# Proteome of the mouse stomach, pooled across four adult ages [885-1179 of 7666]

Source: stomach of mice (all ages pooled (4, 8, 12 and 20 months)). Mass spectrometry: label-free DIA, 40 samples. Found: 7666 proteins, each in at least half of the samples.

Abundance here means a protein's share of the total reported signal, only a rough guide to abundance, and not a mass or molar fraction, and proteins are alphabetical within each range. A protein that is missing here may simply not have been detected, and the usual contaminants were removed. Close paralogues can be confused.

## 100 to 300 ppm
Aars1 [Q8BGQ7]; Abi1 [Q8CBW3]; Abracl [Q4KML4]; Acad10 [Q8K370]; Acot2 [Q9QYR9]; Acss1 [Q99NB1]; Adam10 [O35598]; Adk [P55264]; Adrm1 [Q9JKV1]; Adss2 [P46664]; Ak4 [Q9WUR9]; Akr1b8 [P45377]; Akr1c14 [Q91WT7]; Akr7a2 [Q8CG76]; Alad [P10518]; Aldh1l2 [Q8K009]; Aldh3b2 [E9Q3E1]; Aldh5a1 [Q8BWF0]; Aldh9a1 [Q9JLJ2]; Ankrd17 [Q99NH0]; Ap1b1 [O35643]; Ap1m2 [Q9WVP1]; Ap2m1 [P84091]; Arf5 [P84084]; Arf6 [P62331]; Arhgap17 [Q3UIA2]; Arl6ip5 [Q8R5J9]; Arl8b [Q9CQW2]; Arpc1b [Q9WV32].
Arpc5l [Q9D898]; Asah1 [Q9WV54]; Ass1 [P16460]; Atp6v1b2 [P62814]; Atp6v1e1 [P50518]; B2m [P01887]; Bcap31 [Q61335]; Blvrb [Q923D2]; Bphl [Q8R164]; Bpifa2 [P07743]; C1qbp [O35658]; C2cd6 [A0A5F8MPU3]; C3 [P01027]; Ca9 [Q8VHB5]; Capn1 [O35350]; Capns1 [O88456]; Caprin1 [Q60865]; Cavin2 [Q63918]; Cavin3 [Q91VJ2]; Cbr2 [P08074]; Cct6a [P80317]; Cd44 [P15379]; Cd9 [P40240]; Cdc37 [Q61081]; Cdh1 [P09803]; Cdipt [Q8VDP6]; Cenpv [Q9CXS4]; Cept1 [Q8BGS7]; Chmp4b [Q9D8B3].
Clic4 [Q9QYB1]; Clybl [Q8R4N0]; Cmas [Q99KK2]; Cnn2 [Q08093]; Cnpy2 [Q9QXT0]; Col12a1 [Q60847]; Col18a1 [P39061]; Col4a1 [P02463]; Col6a5 [A6H584]; Copb1 [Q9JIF7]; Copz1 [P61924]; Coro1a [O89053]; Coro1b [Q9WUM3]; Cox17 [P56394]; Cpne3 [Q8BT60]; Csrp2 [P97314]; Cst3 [P21460]; Ctnnb1 [Q02248]; Cyfip1 [Q7TMB8]; Cyp2c65 [Q148B1]; Dars1 [Q922B2]; Ddx1 [Q91VR5]; Dhrs1 [Q99L04]; Dhx9 [O70133]; Dmkn [Q6P253]; Dnaja1 [P63037]; Dnaja2 [Q9QYJ0]; Dpysl3 [Q62188]; Dynlrb1 [P62627].
Ehhadh [Q9DBM2]; Eif3a [P23116]; Eif3c [Q8R1B4]; Eif3e [P60229]; Eif3f [Q9DCH4]; Eif3i [Q9QZD9]; Eif4b [Q8BGD9]; Eif6 [O55135]; Eml2 [Q7TNG5]; Ephx1 [Q9D379]; Ephx2 [P34914]; Eprs1 [Q8CGC7]; Erlin2 [Q8BFZ9]; Erp29 [P57759]; Faf2 [Q3TDN2]; Fam114a1 [Q9D281]; Fbl [P35550]; Fbln1 [Q08879]; Fdps [Q920E5]; Fis1 [Q9CQ92]; Fth1 [P09528]; G3bp1 [P97855]; Gale [Q8R059]; Galk1 [Q9R0N0]; Galm [Q8K157]; Gars1 [Q9CZD3]; Gclm [O09172]; Gfpt1 [P47856]; Gipc2 [Q9Z2H7].
Glod4 [Q9CPV4]; Gmppb [Q8BTZ7]; Gna11 [P21278]; Gnai3 [Q9DC51]; Gnao1 [P18872]; Gnas [Q6R0H7]; Gng5 [Q80SZ7]; Golm1 [Q91XA2]; Gpt2 [Q8BGT5]; Gpx3 [P46412]; Grpel1 [Q99LP6]; Gsdma2 [Q32M21]; Gspt1 [Q8R050]; Gsr [P47791]; Gss [P51855]; Gstm5 [P48774]; Gstt3 [Q99L20]; Guk1 [Q64520]; H1-5 [P43276]; Hmgcl [P38060]; Hnrnpa0 [Q9CX86]; Hook2 [Q7TMK6]; Hprt1 [P00493]; Hsd17b11 [Q9EQ06]; Hsd17b12 [O70503]; Hsdl2 [Q2TPA8]; Iars2 [Q8BIJ6]; Ide [Q9JHR7]; Ifi30 [Q9ESY9].
Ifitm3 [Q9CQW9]; Ighg1 [P01868]; Isoc2a [P85094]; Isyna1 [Q9JHU9]; Itga7 [Q61738]; Kank2 [Q8BX02]; Kars1 [Q99MN1]; Kng1 [O08677]; Kras [P32883]; Lamb2 [Q61292]; Lamp1 [P11438]; Lancl1 [O89112]; Lap3 [Q9CPY7]; Lman2 [Q9DBH5]; Lmnb2 [P21619]; Lonp1 [Q8CGK3]; Ly6c1 [P0CW02]; Macrod1 [Q922B1]; Magt1 [Q9CQY5]; Map4 [P27546]; Mat2a [Q3THS6]; Mdp1 [Q9D967]; Me2 [Q99KE1]; Mfap4 [Q9D1H9]; Mfap5 [Q9QZJ6]; Mlec [Q6ZQI3]; Msra [Q9D6Y7]; Mtnd4 [P03911]; Mtnd5 [P03921].
Mtpn [P62774]; Mtx1 [P47802]; Mug1 [P28665]; Mvp [Q9EQK5]; Myadm [O35682]; Myh14 [Q6URW6]; Nap1l4 [Q78ZA7]; Naxe [Q8K4Z3]; Ndrg1 [Q62433]; Ndrg2 [Q9QYG0]; Ndufa3 [Q9CQ91]; Ndufs4 [Q9CXZ1]; Nptn [P97300]; Nt5c [Q9JM14]; Nudt21 [Q9CQF3]; Ola1 [Q9CZ30]; Pafah1b1 [P63005]; Papss2 [O88428]; Parva [Q9EPC1]; Pcna [P17918]; Pcyox1 [Q9CQF9]; Pdlim1 [O70400]; Pdlim4 [P70271]; Pdlim5 [Q8CI51]; Pfas [Q5SUR0]; Pgm2 [Q7TSV4]; Pitpna [P53810]; Plin3 [Q9DBG5]; Pls1 [Q3V0K9].
Pmm2 [Q9Z2M7]; Pon3 [Q62087]; Por [P37040]; Ppp1r12b [Q8BG95]; Ppp2ca [P63330]; Preb [Q9WUQ2]; Prep [Q9QUR6]; Prg2 [Q61878]; Prkacb [P68181]; Prkar2a [P12367]; Prkcsh [O08795]; Psma2 [P49722]; Psma5 [Q9Z2U1]; Psmb2 [Q9R1P3]; Psmb4 [P99026]; Psmb6 [Q60692]; Psmc1 [P62192]; Psmc2 [P46471]; Psmd2 [Q8VDM4]; Psmd3 [P14685]; Ptbp3 [Q8BHD7]; Ptgr2 [Q8VDQ1]; Ptms [Q9D0J8]; Pycr2 [Q922Q4]; Rab5b [P61021]; Rap1b [Q99JI6]; Rbmx [Q9WV02]; Rhoc [Q62159]; Rims1 [Q99NE5].
Rmdn1 [Q9DCV4]; Romo1 [P60603]; Rtcb [Q99LF4]; S100a10 [P08207]; S100a8 [P27005]; Sacm1l [Q9EP69]; Sec11a [Q9R0P6]; Sec22b [O08547]; Sec23a [Q01405]; Septin11 [Q8C1B7]; Septin2 [P42208]; Septin9 [Q80UG5]; Serpina1b [P22599]; Set [Q9EQU5]; Sf3b3 [Q921M3]; Sfxn1 [Q99JR1]; Skp1 [Q9WTX5]; Slc25a1 [Q8JZU2]; Slc25a10 [Q9QZD8]; Slc25a13 [Q9QXX4]; Smn1 [P97801]; Snrnp200 [Q6P4T2]; Snrpd2 [P62317]; Snrpd3 [P62320]; Snrpg [P62309]; Snu13 [Q9D0T1]; Snx2 [Q9CWK8]; Sord [Q64442]; Srsf2 [Q62093].
Stip1 [Q60864]; Sult1b1 [Q9QWG7]; Suox [Q8R086]; Susd2 [Q9DBX3]; Tecr [Q9CY27]; Tgfbi [P82198]; Thy1 [P01831]; Tmed2 [Q9R0Q3]; Tmed4 [Q8R1V4]; Tmem214 [Q8BM55]; Tmod3 [Q9JHJ0]; Tmsb4x [P20065]; Tnks1bp1 [P58871]; Tpm4 [Q6IRU2]; Tpp1 [O89023]; Tppp3 [Q9CRB6]; Tra2b [P62996]; Ttn [A2ASS6]; Twf1 [Q91YR1]; Txndc12 [Q9CQU0]; Txndc17 [Q9CQM5]; Txndc5 [Q91W90]; Ube2m [P61082]; Uchl1 [Q9R0P9]; Ugt2b34 [Q8K154]; Uso1 [Q9Z1Z0]; Usp5 [P56399]; Usp9x [P70398]; Vapa [Q9WV55].
Vps35 [Q9EQH3]; Ybx1 [P62960]; Ywhab [Q9CQV8]; Znf706 [Q9D115]; Zyx [Q62523].